# Phosphatidylinositol and phosphoinositide species in mouse liver

Livers from perfused adult male C57BL/6J mice were rinsed, frozen and ground. Phosphoinositides were then extracted, methylated and measured by supercritical fluid chromatography with tandem mass spectrometry. Phosphoinositides are phosphorylated forms of phosphatidylinositol that are interconverted by lipid kinases and phosphatases and mark distinct membranes in the cell.

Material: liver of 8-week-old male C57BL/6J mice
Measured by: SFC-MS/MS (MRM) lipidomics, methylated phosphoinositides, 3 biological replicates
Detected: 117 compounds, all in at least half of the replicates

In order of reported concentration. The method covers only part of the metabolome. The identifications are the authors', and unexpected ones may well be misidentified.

| rank | molecule | seen in |
| --- | --- | --- |
| 1 | PI 38:4 | 3/3 |
| 2 | PI 38:3 | 3/3 |
| 3 | PI 38:5 | 3/3 |
| 4 | PI 40:6 | 3/3 |
| 5 | PI 36:4 | 3/3 |
| 6 | PI 38:6 | 3/3 |
| 7 | PI 40:5 | 3/3 |
| 8 | PI 40:7 | 3/3 |
| 9 | PIP 38:4 | 3/3 |
| 10 | PIP2(4,5) 38:4 | 3/3 |
| 11 | PI 40:4 | 3/3 |
| 12 | PI 36:2 | 3/3 |
| 13 | PI 38:2 | 3/3 |
| 14 | PI 40:3 | 3/3 |
| 15 | PIP2(4,5) 38:3 | 3/3 |
| 16 | PI 36:5 | 3/3 |
| 17 | PIP 38:3 | 3/3 |
| 18 | PIP2(3,5) 38:4 | 3/3 |
| 19 | PIP2(3,4) 38:4 | 3/3 |
| 20 | PIP 36:4 | 3/3 |
| 21 | PIP2(4,5) 36:4 | 3/3 |
| 22 | PIP 38:5 | 3/3 |
| 23 | PIP2(4,5) 38:5 | 3/3 |
| 24 | PIP 34:2 | 3/3 |
| 25 | PI 36:1 | 3/3 |
| 26 | PIP2(4,5) 36:3 | 3/3 |
| 27 | PIP 36:3 | 3/3 |
| 28 | PIP 36:2 | 3/3 |
| 29 | PI 36:6 | 3/3 |
| 30 | PIP2(4,5) 34:2 | 3/3 |
| 31 | PIP2(4,5) 36:2 | 3/3 |
| 32 | PIP 40:6 | 3/3 |
| 33 | PIP2(4,5) 40:6 | 3/3 |
| 34 | PIP 38:6 | 3/3 |
| 35 | PIP 40:5 | 3/3 |
| 36 | PIP 34:1 | 3/3 |
| 37 | PIP 32:0 | 3/3 |
| 38 | PIP2(4,5) 40:5 | 3/3 |
| 39 | PIP 38:2 | 3/3 |
| 40 | PIP2(4,5) 38:2 | 3/3 |
| 41 | PIP2(4,5) 38:6 | 3/3 |
| 42 | PIP2(3,5) 38:3 | 3/3 |
| 43 | PIP 36:1 | 3/3 |
| 44 | PIP2(4,5) 34:1 | 3/3 |
| 45 | PIP 40:7 | 3/3 |
| 46 | PIP 40:4 | 3/3 |
| 47 | PIP 36:5 | 3/3 |
| 48 | PIP2(3,4) 38:3 | 3/3 |
| 49 | PIP2(3,5) 36:2 | 3/3 |
| 50 | PIP2(3,5) 36:4 | 3/3 |
| 51 | PIP2(4,5) 40:4 | 3/3 |
| 52 | PI 36:0 | 2/3 |
| 53 | PIP2(3,5) 34:2 | 3/3 |
| 54 | PIP 34:0 | 3/3 |
| 55 | PIP2(3,4) 36:4 | 3/3 |
| 56 | PIP 36:6 | 3/3 |
| 57 | PIP 36:0 | 3/3 |
| 58 | PIP2 34:2 | 3/3 |
| 59 | PIP 32:1 | 3/3 |
| 60 | PIP2 36:2 | 3/3 |
| 61 | PIP2(4,5) 36:5 | 3/3 |
| 62 | PIP 40:3 | 3/3 |
| 63 | PIP2(3,4) 36:3 | 3/3 |
| 64 | PIP2(3,5) 36:3 | 3/3 |
| 65 | PIP2(3,4) 40:6 | 3/3 |
| 66 | PIP2(4,5) 40:7 | 3/3 |
| 67 | PIP2(3,4) 38:5 | 3/3 |
| 68 | PIP2(3,5) 40:6 | 3/3 |
| 69 | PIP2 34:1 | 3/3 |
| 70 | PIP 32:2 | 3/3 |
| 71 | PIP2(4,5) 32:1 | 3/3 |
| 72 | PIP2(4,5) 40:3 | 3/3 |
| 73 | PIP2(3,5) 38:5 | 3/3 |
| 74 | PIP2(3,5) 40:5 | 3/3 |
| 75 | PIP2(3,4) 40:5 | 3/3 |
| 76 | PIP3 38:4 | 3/3 |
| 77 | PIP2(3,5) 40:4 | 3/3 |
| 78 | PIP2(3,5) 38:2 | 3/3 |
| 79 | PIP2(3,4) 38:6 | 3/3 |
| 80 | PIP2(3,4) 40:4 | 3/3 |
| 81 | PIP3 36:4 | 3/3 |
| 82 | PIP2(3,4) 38:2 | 3/3 |
| 83 | PIP2(3,5) 38:6 | 3/3 |
| 84 | PIP3 40:6 | 3/3 |
| 85 | PIP3 32:0 | 3/3 |
| 86 | PIP3 36:3 | 3/3 |
| 87 | PIP2(4,5) 32:2 | 3/3 |
| 88 | PIP2(3,5) 36:5 | 3/3 |
| 89 | PIP2(3,4) 36:5 | 3/3 |
| 90 | PIP2(3,5) 40:3 | 3/3 |
| 91 | PIP2(3,5) 40:7 | 3/3 |
| 92 | PIP2(3,5) 32:1 | 3/3 |
| 93 | PIP3 40:7 | 3/3 |
| 94 | PIP2 32:1 | 3/3 |
| 95 | PIP3 34:2 | 2/3 |
| 96 | PIP3 38:3 | 3/3 |
| 97 | PIP2(3,4) 40:3 | 3/3 |
| 98 | PIP2(4,5) 36:6 | 3/3 |
| 99 | PIP2(3,4) 36:6 | 3/3 |
| 100 | PIP3 38:5 | 3/3 |
| 101 | PIP2(3,4) 40:7 | 3/3 |
| 102 | PIP3 36:2 | 3/3 |
| 103 | PIP3 36:1 | 2/3 |
| 104 | PIP3 38:2 | 3/3 |
| 105 | PIP3 34:1 | 3/3 |
| 106 | PIP3 32:1 | 3/3 |
| 107 | PIP3 40:5 | 3/3 |
| 108 | PIP3 36:6 | 3/3 |
| 109 | PIP3 40:4 | 3/3 |
| 110 | PIP3 34:0 | 3/3 |
| 111 | PIP3 32:2 | 3/3 |
| 112 | PIP3 40:3 | 2/3 |
| 113 | PIP2 32:2 | 3/3 |
| 114 | PIP3 36:0 | 3/3 |
| 115 | PIP2(3,5) 32:2 | 3/3 |
| 116 | PIP3 36:5 | 3/3 |
| 117 | PIP2(3,5) 36:6 | 2/3 |

The list is strongly dominated by PI 38:4, followed by PI 38:3 and 38:5, consistent with stearoyl chains paired with arachidonic or related acids. Phosphorylated species are much less abundant, chiefly the 38:4 monophosphate and PI(4,5)P2 38:4. PIP3 species fall near the bottom of the ranking.